Homeodomain-only protein (HOPX), Sus scrofa [Q8MJD6]

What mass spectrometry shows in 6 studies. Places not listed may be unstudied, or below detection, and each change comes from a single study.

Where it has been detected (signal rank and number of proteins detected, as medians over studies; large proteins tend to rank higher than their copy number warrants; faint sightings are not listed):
lung  rank 440 of 2800 (2 studies, 400 to 490)
lung  rank 1200 of 4200 (2 studies, 1000 to 1300)
lung upper lobe  rank 1200 of 2900 (1 study)
lung lower lobe  rank 1300 of 3200 (1 study)
cerebral cortex  rank 3000 of 4600 (1 study)